== ARPC2 (Arp2/3 complex 34 kDa subunit), Cavia porcellus ==

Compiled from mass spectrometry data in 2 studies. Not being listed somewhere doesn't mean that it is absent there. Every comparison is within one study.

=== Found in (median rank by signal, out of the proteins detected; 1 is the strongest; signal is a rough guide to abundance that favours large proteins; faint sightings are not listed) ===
choroid; #300 of 6700 (1 study)
sclera; #430 of 6100 (1 study)
retina; #690 of 6600 (1 study)
cochlea; #480 of 1300 (1 study)